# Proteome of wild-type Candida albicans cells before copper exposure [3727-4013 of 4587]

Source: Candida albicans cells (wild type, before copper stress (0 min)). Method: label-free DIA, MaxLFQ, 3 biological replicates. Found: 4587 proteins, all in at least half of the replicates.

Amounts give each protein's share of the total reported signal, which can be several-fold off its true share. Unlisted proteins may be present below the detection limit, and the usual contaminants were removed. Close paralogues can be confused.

| Rank | Gene | Protein | Share (ppm) | Found in |
| --- | --- | --- | --- | --- |
| 3727 | HIT1 | Hit1p | 6 | 3/3 |
| 3728 | CAALFM_C502390CA | Derlin | 6 | 3/3 |
| 3729 | LPI9 | Protein phosphatase regulator | 6 | 3/3 |
| 3730 | EAF3 | Chromatin modification-related protein EAF3 | 6 | 3/3 |
| 3731 | CAALFM_C401830CA | Peptidase M20 dimerisation domain-containing protein | 6 | 3/3 |
| 3732 | CAALFM_CR09070CA | Uncharacterized protein | 6 | 3/3 |
| 3733 | MNN22 | Alpha-1,2-mannosyltransferase MNN22 | 6 | 3/3 |
| 3734 | CAALFM_C303310CA | S-adenosylmethionine-dependent methyltransferase | 6 | 3/3 |
| 3735 | FYV10 | Protein FYV10 | 6 | 3/3 |
| 3736 | CAALFM_C604140CA | Uncharacterized protein | 6 | 3/3 |
| 3737 | ECI1 | Dodecenoyl-CoA isomerase | 5.9 | 3/3 |
| 3738 | MAK32 | Mak32p | 5.9 | 3/3 |
| 3739 | PRP11 | U1-type domain-containing protein | 5.9 | 3/3 |
| 3740 | CAALFM_CR01020CA | Uncharacterized protein | 5.9 | 3/3 |
| 3741 | GID8 |  | 5.9 | 3/3 |
| 3742 | CAALFM_C106700WA | CYK3 C-terminal Ig-like domain-containing protein | 5.9 | 3/3 |
| 3743 | DIE2 | Dol-P-Glc:Glc(2)Man(9)GlcNAc(2)-PP-Dol alpha-1,2-glucosyltransferase | 5.9 | 3/3 |
| 3744 | VAC7 | Vac7p | 5.9 | 3/3 |
| 3745 | RAD10 | Rad10p | 5.9 | 3/3 |
| 3746 | CAALFM_CR04350CA | UBR-type domain-containing protein | 5.9 | 3/3 |
| 3747 | CAALFM_CR07640CA | VPS4-associated protein 1 | 5.8 | 3/3 |
| 3748 | CAALFM_C100270WA | Ty3 transposon capsid-like protein domain-containing protein | 5.8 | 3/3 |
| 3749 | FIS1 | Mitochondrial fission 1 protein | 5.8 | 3/3 |
| 3750 | SIP5 | Protein SIP5 | 5.8 | 3/3 |
| 3751 | SWD3 | Swd3p | 5.8 | 3/3 |
| 3752 | ORC6 | Origin recognition complex subunit 6 | 5.8 | 3/3 |
| 3753 | CAALFM_C304700WA | FG-nucleoporin | 5.8 | 3/3 |
| 3754 | CAALFM_C108390CA | Uncharacterized protein | 5.8 | 3/3 |
| 3755 | CAALFM_CR09490WA | Uncharacterized protein | 5.8 | 3/3 |
| 3756 | ATG11 | Autophagy-related protein 11 | 5.8 | 3/3 |
| 3757 | CAALFM_CR08670CA | 3,2-trans-enoyl-CoA isomerase | 5.8 | 3/3 |
| 3758 | PEX6 | Peroxisomal ATPase PEX6 | 5.8 | 3/3 |
| 3759 | IHD2 | Ihd2p | 5.8 | 3/3 |
| 3760 | DCC1 | Dcc1p | 5.8 | 3/3 |
| 3761 | CAALFM_C604240WA | DNA/RNA-binding protein Alba-like domain-containing protein | 5.8 | 2/3 |
| 3762 | CAP4 | Cap4p | 5.8 | 3/3 |
| 3763 | CAALFM_C702550CA | Iron-sulfur cluster assembly protein | 5.7 | 3/3 |
| 3764 | PTC4 | protein-serine/threonine phosphatase | 5.7 | 3/3 |
| 3765 | TAP42 | Type 2A phosphatase-associated protein 42 | 5.7 | 3/3 |
| 3766 | MAF1 | Repressor of RNA polymerase III transcription MAF1 | 5.7 | 3/3 |
| 3767 | WSC1 | Wsc1p | 5.7 | 3/3 |
| 3768 | LTE1 | Mitotic regulator | 5.7 | 3/3 |
| 3769 | CAALFM_C303270WA | OPA3-like protein | 5.7 | 3/3 |
| 3770 | YOS9 | Protein OS-9 homolog | 5.7 | 3/3 |
| 3771 | CAALFM_C600700CA | RNA polymerase II subunit B1 CTD phosphatase RPAP2 homolog | 5.7 | 3/3 |
| 3772 | CAALFM_C206030WA | Uncharacterized protein | 5.7 | 3/3 |
| 3773 | CAALFM_C503710CA | Phytanoyl-CoA dioxygenase | 5.7 | 3/3 |
| 3774 | SYN8 | Syntaxin | 5.7 | 3/3 |
| 3775 | CAALFM_C110560CA | Uncharacterized protein | 5.7 | 3/3 |
| 3776 | APC1 | Anaphase promoting complex subunit 1 | 5.7 | 3/3 |
| 3777 | CAALFM_C401290WA | Uncharacterized protein | 5.7 | 3/3 |
| 3778 | ALG8 | Dolichyl pyrophosphate Glc1Man9GlcNAc2 alpha-1,3-glucosyltransferase | 5.7 | 3/3 |
| 3779 | CAALFM_C602280WA | Uncharacterized protein | 5.6 | 3/3 |
| 3780 | CAALFM_C405740CA | DNA-binding E3 ubiquitin-protein ligase | 5.6 | 3/3 |
| 3781 | CAALFM_CR02940CA | Mitochondrial thiamine pyrophosphate carrier 1 | 5.6 | 3/3 |
| 3782 | CAALFM_CR03240CA | J protein JJJ1 | 5.6 | 3/3 |
| 3783 | SNX3 | Sorting nexin-3 | 5.6 | 3/3 |
| 3784 | CAALFM_C405590WA | Fmp27p | 5.6 | 3/3 |
| 3785 | CAALFM_C601750CA | pyridoxal kinase | 5.6 | 3/3 |
| 3786 | YTA6 | AAA family ATPase | 5.6 | 3/3 |
| 3787 | TES1 | Tes1p | 5.6 | 3/3 |
| 3788 | BUB2 | Oxidant-induced cell-cycle arrest protein 5 | 5.6 | 3/3 |
| 3789 | CAALFM_C602310WA | Deubiquitination module subunit | 5.6 | 3/3 |
| 3790 | CAALFM_CR08650CA | Ubiquitin-protein ligase | 5.6 | 3/3 |
| 3791 | WOR4 | Wor4p | 5.6 | 3/3 |
| 3792 | KAR3 | Kinesin-like protein | 5.6 | 3/3 |
| 3793 | FGR47 | Fgr47p | 5.6 | 3/3 |
| 3794 | CAALFM_C103430WA | Triglyceride lipase | 5.6 | 3/3 |
| 3795 | CAALFM_C402960WA | E3 ubiquitin-protein ligase | 5.6 | 3/3 |
| 3796 | MCT1 | [acyl-carrier-protein] S-malonyltransferase | 5.6 | 3/3 |
| 3797 | CAALFM_C503000CA | WD40 repeat-like protein | 5.6 | 3/3 |
| 3798 | CAALFM_C205770WA | Zn(2)-C6 fungal-type domain-containing protein | 5.6 | 2/3 |
| 3799 | CTA4 | Oleate-activated transcription factor | 5.5 | 3/3 |
| 3800 | KIP4 | Kip4p | 5.5 | 3/3 |
| 3801 | SPC34 | DASH complex subunit SPC34 | 5.5 | 3/3 |
| 3802 | ZCF21 |  | 5.5 | 3/3 |
| 3803 | CAALFM_C505210WA | Calcineurin-like phosphoesterase domain-containing protein | 5.5 | 3/3 |
| 3804 | CAALFM_CR06980WA | Ribosome biosynthesis protein | 5.5 | 3/3 |
| 3805 | CAALFM_C405980CA | Nucleotide diphosphatase/phosphodiesterase | 5.5 | 3/3 |
| 3806 | ASA1 | ASTRA-associated protein 1 | 5.5 | 3/3 |
| 3807 | CAALFM_C106420CA | Protein DSF2 | 5.5 | 3/3 |
| 3808 | CDH1 | Cdh1p | 5.5 | 3/3 |
| 3809 | CAALFM_CR09460CA | Uncharacterized protein | 5.5 | 3/3 |
| 3810 | CAALFM_C201570WA | N-acetyltransferase domain-containing protein | 5.5 | 3/3 |
| 3811 | CAALFM_C305950WA | Uncharacterized protein | 5.5 | 3/3 |
| 3812 | CAALFM_CR09560CA | Uncharacterized protein | 5.5 | 3/3 |
| 3813 | CAALFM_C207040WA | HIT-type domain-containing protein | 5.4 | 3/3 |
| 3814 | MTW1 | MIND complex subunit | 5.4 | 3/3 |
| 3815 | CAALFM_C209710CA | VHS domain-containing protein | 5.4 | 3/3 |
| 3816 | CAALFM_C209250WA | Uncharacterized protein | 5.4 | 3/3 |
| 3817 | FAB1 | 1-phosphatidylinositol-3-phosphate 5-kinase | 5.4 | 3/3 |
| 3818 | PUT3 | Put3p | 5.4 | 3/3 |
| 3819 | RTT109 | Histone acetyltransferase RTT109 | 5.4 | 3/3 |
| 3820 | FEX1 | Fluoride export protein 1 | 5.4 | 3/3 |
| 3821 | GRF10 | Grf10p | 5.4 | 3/3 |
| 3822 | CAALFM_C504320CA | F-box domain-containing protein | 5.4 | 3/3 |
| 3823 | CAALFM_C504120CA | Inositol oxygenase | 5.4 | 3/3 |
| 3824 | CAALFM_C302080WA | Protein transport protein SEC23 | 5.4 | 3/3 |
| 3825 | PRC2 | Carboxypeptidase | 5.3 | 3/3 |
| 3826 | CAALFM_C203170WA | Uncharacterized protein | 5.3 | 3/3 |
| 3827 | CAALFM_CR03690WA | Uncharacterized protein | 5.3 | 2/3 |
| 3828 | CMK1 | Protein kinase | 5.3 | 3/3 |
| 3829 | CAALFM_C112910WA | Uncharacterized protein | 5.3 | 3/3 |
| 3830 | CAALFM_C700200WA | Gfd2/YDR514C-like C-terminal domain-containing protein | 5.3 | 3/3 |
| 3831 | MSB1 | Msb1p | 5.3 | 3/3 |
| 3832 | CAALFM_C101130WA | Ubiquitin-binding SDF ubiquitin ligase complex subunit | 5.3 | 3/3 |
| 3833 | CAALFM_C501930WA | SF3a splicing factor complex subunit | 5.3 | 3/3 |
| 3834 | CAALFM_CR00820CA | RWD domain-containing protein | 5.2 | 3/3 |
| 3835 | CAALFM_C305060WA | WW domain-containing protein | 5.2 | 3/3 |
| 3836 | CAALFM_C203340WA | Rgp1p | 5.2 | 3/3 |
| 3837 | CAALFM_C208380CA | Protein kinase activating protein | 5.2 | 3/3 |
| 3838 | IFD6 | Ifd6p | 5.2 | 3/3 |
| 3839 | STB5 | Stb5p | 5.2 | 3/3 |
| 3840 | UGA3 | Uga3p | 5.2 | 3/3 |
| 3841 | PSY2 | Serine/threonine-protein phosphatase 4 regulatory subunit 3 | 5.2 | 3/3 |
| 3842 | CAALFM_C112170CA | Protein OCA4 | 5.2 | 3/3 |
| 3843 | CCH1 | Calcium-channel protein CCH1 | 5.2 | 3/3 |
| 3844 | CAALFM_C406430CA | Protein AFG1 | 5.2 | 3/3 |
| 3845 | CAALFM_C101460WA | Uncharacterized protein | 5.2 | 3/3 |
| 3846 | CAALFM_C102370CA | PH-like domain-containing protein | 5.2 | 3/3 |
| 3847 | CAALFM_C102020WA | 5-formyltetrahydrofolate cyclo-ligase | 5.2 | 3/3 |
| 3848 | CAALFM_C201250WA | Uncharacterized protein | 5.2 | 2/3 |
| 3849 | CAALFM_CR07700WA | Protein kinase domain-containing protein | 5.2 | 3/3 |
| 3850 | CAALFM_C104640WA | Triacylglycerol lipase | 5.1 | 3/3 |
| 3851 | PNC1 | nicotinamidase | 5.1 | 3/3 |
| 3852 | CAALFM_C401960CA | Topoisomerase I damage affected protein 11 | 5.1 | 3/3 |
| 3853 | CAALFM_C502320CA | Post-GPI attachment to proteins factor 3 | 5.1 | 3/3 |
| 3854 | CAALFM_C505360CA | Hydrolase | 5.1 | 3/3 |
| 3855 | HGT18 | Hgt18p | 5.1 | 3/3 |
| 3856 | CAALFM_C307540CA | Uncharacterized protein | 5.1 | 3/3 |
| 3857 | SIZ1 | SUMO ligase | 5.1 | 3/3 |
| 3858 | CEK1 | Extracellular signal-regulated kinase 1 | 5.1 | 3/3 |
| 3859 | CAALFM_C402400CA | SUN domain-containing protein | 5.1 | 3/3 |
| 3860 | VPS8 | CORVET complex membrane-binding subunit | 5.1 | 3/3 |
| 3861 | EHD3 | 3-hydroxyisobutyryl-CoA hydrolase | 5.1 | 3/3 |
| 3862 | HEX3 | SUMO-targeted ubiquitin ligase complex subunit | 5.1 | 3/3 |
| 3863 | GPC1 | Glycerophosphocholine acyltransferase 1 | 5 | 3/3 |
| 3864 | CAALFM_CR07310WA | Uncharacterized protein | 5 | 3/3 |
| 3865 | GAC1 | CBM21 domain-containing protein | 5 | 3/3 |
| 3866 | CAALFM_CR05750WA | Uncharacterized protein | 5 | 3/3 |
| 3867 | RCY1 | Rcy1p | 5 | 3/3 |
| 3868 | PPR1 | Ppr1p | 5 | 3/3 |
| 3869 | BMT4 | Beta-mannosyltransferase 4 | 5 | 3/3 |
| 3870 | CAALFM_CR01130WA | WDR59/RTC1-like RING zinc finger domain-containing protein | 5 | 3/3 |
| 3871 | CAALFM_C700220WA | Gfd2/YDR514C-like C-terminal domain-containing protein | 5 | 3/3 |
| 3872 | INP51 | phosphoinositide 5-phosphatase | 5 | 3/3 |
| 3873 | CAALFM_CR08420WA | Uncharacterized protein | 5 | 3/3 |
| 3874 | HNM1 | Hnm1p | 5 | 3/3 |
| 3875 | CAALFM_C406770WA | Zinc transporter | 5 | 3/3 |
| 3876 | CAALFM_C307880CA | Uncharacterized protein | 4.9 | 3/3 |
| 3877 | ZMS1 | C2H2-type domain-containing protein | 4.9 | 3/3 |
| 3878 | CAALFM_C103630WA | TTI1 N-terminal TPR domain-containing protein | 4.9 | 3/3 |
| 3879 | CAALFM_C201630WA | D-isomer specific 2-hydroxyacid dehydrogenase NAD-binding domain-containing protein | 4.9 | 3/3 |
| 3880 | IML1 | Vacuolar membrane-associated protein IML1 | 4.9 | 3/3 |
| 3881 | ALD6 | methylmalonate-semialdehyde dehydrogenase (CoA acylating) | 4.9 | 3/3 |
| 3882 | CAALFM_C102770WA | Small EDRK-rich factor-like N-terminal domain-containing protein | 4.9 | 3/3 |
| 3883 | CAALFM_C700010CA | Uncharacterized protein | 4.9 | 3/3 |
| 3884 | CAALFM_C107210CA | Ammonium transporter AmtB-like domain-containing protein | 4.9 | 2/3 |
| 3885 | CAALFM_CR02500WA | Uncharacterized protein | 4.9 | 3/3 |
| 3886 | GAP5 | Amino-acid permease GAP5 | 4.9 | 3/3 |
| 3887 | CAALFM_C201260WA | Transcription factor IIIC 90kDa subunit N-terminal domain-containing protein | 4.9 | 3/3 |
| 3888 | CAALFM_C305430WA | Uncharacterized protein | 4.9 | 3/3 |
| 3889 | CAALFM_C700420CA | Uncharacterized protein | 4.9 | 3/3 |
| 3890 | CAALFM_CR08200CA | ATP-binding cassette bilirubin transporter | 4.8 | 3/3 |
| 3891 | PBN1 | Protein PBN1 | 4.8 | 3/3 |
| 3892 | CAALFM_C300170CA | DUF202 domain-containing protein | 4.8 | 3/3 |
| 3893 | KIP2 | Kinesin-like protein | 4.8 | 3/3 |
| 3894 | LAP4 | Lap4p | 4.8 | 3/3 |
| 3895 | CAALFM_C601780CA | Formate/nitrite transporter | 4.8 | 3/3 |
| 3896 | SGA1 | glucan 1,4-alpha-glucosidase | 4.8 | 3/3 |
| 3897 | IRC6 | Increased recombination centers protein 6 | 4.8 | 3/3 |
| 3898 | CAALFM_C404140WA | Endonuclease/exonuclease/phosphatase domain-containing protein | 4.8 | 3/3 |
| 3899 | CAALFM_C400050WA | Uncharacterized protein | 4.8 | 3/3 |
| 3900 | BEM3 | Bem3p | 4.8 | 3/3 |
| 3901 | PEX8 | Pex8p | 4.8 | 3/3 |
| 3902 | VPS41 | Vacuolar protein sorting-associated protein 41 | 4.7 | 3/3 |
| 3903 | HER2 | Glutamyl-tRNA(Gln) amidotransferase subunit A, mitochondrial | 4.7 | 3/3 |
| 3904 | CAALFM_C205060CA | Sulfiredoxin | 4.7 | 3/3 |
| 3905 | CAALFM_C101750WA | Major facilitator superfamily (MFS) profile domain-containing protein | 4.7 | 3/3 |
| 3906 | SLU7 | Pre-mRNA-splicing factor SLU7 | 4.7 | 3/3 |
| 3907 | CAALFM_C111800CA | AP complex subunit sigma | 4.7 | 3/3 |
| 3908 | ZRT3 | Zn(2+) transporter | 4.7 | 3/3 |
| 3909 | CAALFM_C307030CA | RING-CH-type domain-containing protein | 4.7 | 3/3 |
| 3910 | CAALFM_C203890WA | Uncharacterized protein | 4.7 | 3/3 |
| 3911 | PRP18 | Pre-mRNA-splicing factor 18 | 4.7 | 3/3 |
| 3912 | GCA2 | Glucoamylase 1 | 4.7 | 3/3 |
| 3913 | CAALFM_C500170WA | UspA domain-containing protein | 4.7 | 3/3 |
| 3914 | CAALFM_C303760WA | diacylglycerol O-acyltransferase | 4.7 | 3/3 |
| 3915 | OPI3 | Phosphatidyl-N-methylethanolamine N-methyltransferase | 4.7 | 3/3 |
| 3916 | CAALFM_C302140CA | Mannan endo-1,6-alpha-mannosidase | 4.7 | 3/3 |
| 3917 | ATG20 | Autophagy-related protein 20 | 4.7 | 3/3 |
| 3918 | CAALFM_C403960WA | Uncharacterized protein | 4.7 | 3/3 |
| 3919 | CIP1 | Cip1p | 4.7 | 3/3 |
| 3920 | CAALFM_C701040CA | BTB domain-containing protein | 4.7 | 3/3 |
| 3921 | NIP100 | Nip100p | 4.7 | 3/3 |
| 3922 | CAALFM_CR10260WA | rRNA methyltransferase 2, mitochondrial | 4.6 | 3/3 |
| 3923 | CAALFM_C702350CA | UDENN domain-containing protein | 4.6 | 3/3 |
| 3924 | CAALFM_C304800CA | TECPR1-like DysF domain-containing protein | 4.6 | 3/3 |
| 3925 | GIT2 | Glycerophosphodiester transporter GIT2 | 4.6 | 3/3 |
| 3926 | CAALFM_CR03540WA | Lipid droplet-associated hydrolase | 4.6 | 3/3 |
| 3927 | CAALFM_CR10430CA | Spp2/MOS2 G-patch domain-containing protein | 4.6 | 3/3 |
| 3928 | CAALFM_C208830WA | Rcr2p | 4.6 | 3/3 |
| 3929 | CAALFM_C200620CA | Protein-lysine N-methyltransferase | 4.6 | 3/3 |
| 3930 | AHR1 | Adhesion and hyphal regulator 1 | 4.6 | 3/3 |
| 3931 | CAALFM_C103960CA | FHA domain-containing protein | 4.6 | 3/3 |
| 3932 | CAALFM_CR05010WA | Crossover junction endodeoxyribonuclease | 4.5 | 3/3 |
| 3933 | CYK3 | Cyk3p | 4.5 | 3/3 |
| 3934 | CAALFM_C109280WA | J domain-containing protein | 4.5 | 3/3 |
| 3935 | BUD14 | Protein phosphatase regulator | 4.5 | 3/3 |
| 3936 | MUB1 | Mub1p | 4.5 | 3/3 |
| 3937 | FMT1 | methionyl-tRNA formyltransferase | 4.5 | 3/3 |
| 3938 | OYE23 | Probable NADPH dehydrogenase | 4.5 | 3/3 |
| 3939 | CAALFM_C107470CA | Double-stranded DNA-dependent ATPase | 4.5 | 3/3 |
| 3940 | SNU66 | U4/U6-U5 snRNP complex subunit | 4.5 | 3/3 |
| 3941 | CAALFM_C702010CA | Aldehyde dehydrogenase domain-containing protein | 4.5 | 3/3 |
| 3942 | CAALFM_C111730WA | Uncharacterized protein | 4.5 | 3/3 |
| 3943 | BCR1 | Biofilm and cell wall regulator 1 | 4.5 | 3/3 |
| 3944 | CAALFM_C204100WA | Uncharacterized protein | 4.5 | 3/3 |
| 3945 | MPH1 | ATP-dependent DNA helicase MPH1 | 4.5 | 3/3 |
| 3946 | CAALFM_C402720CA | CWH43-like N-terminal domain-containing protein | 4.5 | 3/3 |
| 3947 | CAALFM_C404660CA | Ubiquitin carboxyl-terminal hydrolase | 4.5 | 3/3 |
| 3948 | DBF4 | Protein serine/threonine kinase activating protein | 4.5 | 3/3 |
| 3949 | FGR15 | Filamentous growth regulator 15 | 4.5 | 3/3 |
| 3950 | CAALFM_C401910WA | Transcription factor TFIIIC subunit | 4.5 | 3/3 |
| 3951 | SFU1 | Suppressor of ferric uptake 1 | 4.5 | 3/3 |
| 3952 | UBC15 | Ubc15p | 4.5 | 3/3 |
| 3953 | CAALFM_C100970WA | FAM192A/Fyv6 N-terminal domain-containing protein | 4.5 | 3/3 |
| 3954 | TUS1 | Rho family guanine nucleotide exchange factor | 4.4 | 3/3 |
| 3955 | CDC13 | Cdc13p | 4.4 | 3/3 |
| 3956 | GOA1 | Goa1p | 4.4 | 3/3 |
| 3957 | CAALFM_C110540CA | Uncharacterized protein | 4.4 | 3/3 |
| 3958 | CAALFM_C702170CA | Transcription factor Iwr1 domain-containing protein | 4.4 | 3/3 |
| 3959 | PLC1 | Phosphoinositide phospholipase C | 4.4 | 3/3 |
| 3960 | CAALFM_C403580WA | Uncharacterized protein | 4.4 | 3/3 |
| 3961 | VPS34 | Phosphatidylinositol 3-kinase VPS34 | 4.4 | 3/3 |
| 3962 | CAALFM_C108760WA | Uncharacterized protein | 4.4 | 3/3 |
| 3963 | CAALFM_C404930CA | U2-type spliceosomal complex subunit | 4.4 | 3/3 |
| 3964 | CAALFM_C103120WA | FAS1 domain-containing protein CaO19.3004 | 4.4 | 3/3 |
| 3965 | CPH2 | Transcription factor CPH2 | 4.4 | 3/3 |
| 3966 | CAALFM_C500060CA | Anaphase-promoting complex subunit 4 | 4.4 | 3/3 |
| 3967 | CAALFM_C700580CA | Phosphoribulokinase/uridine kinase domain-containing protein | 4.4 | 3/3 |
| 3968 | CAALFM_CR04310CA | Uncharacterized protein | 4.4 | 3/3 |
| 3969 | CAALFM_C702600CA | Integrase catalytic domain-containing protein | 4.4 | 2/3 |
| 3970 | CAALFM_C203530WA | Probable metalloreductase AIM14 | 4.3 | 3/3 |
| 3971 | YJU2 |  | 4.3 | 3/3 |
| 3972 | CAALFM_C108860CA | Phosphatidylinositol-3-phosphatase | 4.3 | 3/3 |
| 3973 | CAALFM_C305010CA | DNA 3'-5' helicase | 4.3 | 3/3 |
| 3974 | LPE10 | Mitochondrial inner membrane magnesium transporter LPE10 | 4.3 | 3/3 |
| 3975 | RAD2 | SsDNA endodeoxyribonuclease | 4.3 | 3/3 |
| 3976 | ISC1 | Inositol phosphosphingolipid phospholipase | 4.2 | 3/3 |
| 3977 | CAALFM_C406370CA | Bicarbonate transporter-like transmembrane domain-containing protein | 4.2 | 3/3 |
| 3978 | CAALFM_C407210WA | Something about silencing protein 4 domain-containing protein | 4.2 | 3/3 |
| 3979 | AQY1 | Aqy1p | 4.2 | 3/3 |
| 3980 | CAALFM_C110420CA | LDB19 N-terminal domain-containing protein | 4.2 | 3/3 |
| 3981 | CAALFM_CR05140WA | Very-long-chain (3R)-3-hydroxyacyl-CoA dehydratase | 4.2 | 3/3 |
| 3982 | MEC3 | Checkpoint protein | 4.2 | 3/3 |
| 3983 | TAF19 | Transcription initiation factor TFIID subunit 13 | 4.2 | 3/3 |
| 3984 | SRB8 | Mediator of RNA polymerase II transcription subunit 12 | 4.2 | 3/3 |
| 3985 | CAALFM_C301620WA | Oxo-4-hydroxy-4-carboxy-5-ureidoimidazoline decarboxylase domain-containing protein | 4.2 | 3/3 |
| 3986 | SFL2 | Transcription factor SFL2 | 4.1 | 3/3 |
| 3987 | CAALFM_C306550CA | TFIIH complex subunit | 4.1 | 3/3 |
| 3988 | CAALFM_CR02100CA | tRNA-binding domain-containing protein | 4.1 | 3/3 |
| 3989 | CAALFM_CR03430WA | V-type ATPase assembly factor PKR1 | 4.1 | 3/3 |
| 3990 | CAALFM_C107130CA | Protein IBD2 | 4.1 | 3/3 |
| 3991 | MODF | Modfp | 4.1 | 3/3 |
| 3992 | HSH49 | U2 snRNP complex subunit | 4.1 | 3/3 |
| 3993 | NIT2 | Hydrolase | 4.1 | 3/3 |
| 3994 | BNR1 | Formin BNR1 | 4.1 | 3/3 |
| 3995 | CAALFM_C112580WA | Membrane protein TMS1 | 4.1 | 3/3 |
| 3996 | HIR1 | Protein HIR1 | 4 | 3/3 |
| 3997 | OMA1 | Mitochondrial metalloendopeptidase OMA1 | 4 | 3/3 |
| 3998 | RTA2 | Sphingoid long-chain base transporter RSB1 | 4 | 3/3 |
| 3999 | ZCF11 |  | 4 | 3/3 |
| 4000 | LAP3 | Cysteine proteinase 1, mitochondrial | 4 | 3/3 |
| 4001 | CAALFM_C103050WA | Protein HID1 | 4 | 3/3 |
| 4002 | ADK2 | GTP:AMP phosphotransferase, mitochondrial | 4 | 3/3 |
| 4003 | CAALFM_C112070CA | Uncharacterized protein | 4 | 3/3 |
| 4004 | SSK1 | Oxidative stress response two-component system protein SSK1 | 4 | 3/3 |
| 4005 | CAALFM_C300310CA | SUMO-targeted ubiquitin ligase complex subunit | 4 | 3/3 |
| 4006 | CAALFM_CR03250CA | Uncharacterized protein | 4 | 3/3 |
| 4007 | CAALFM_C401970WA | Uncharacterized protein | 4 | 3/3 |
| 4008 | TSC11 | TORC2 complex subunit | 4 | 3/3 |
| 4009 | CPD1 | 2',3'-cyclic-nucleotide 3'-phosphodiesterase | 4 | 3/3 |
| 4010 | COE2 | Uncharacterized protein | 4 | 3/3 |
| 4011 | CAALFM_C302840WA | Ribonuclease P/MRP protein subunit POP5 | 4 | 3/3 |
| 4012 | CAALFM_C105100WA | DUF218 domain-containing protein | 4 | 3/3 |
| 4013 | CAALFM_C603880WA | 2-deoxy-D-gluconate 3-dehydrogenase | 4 | 3/3 |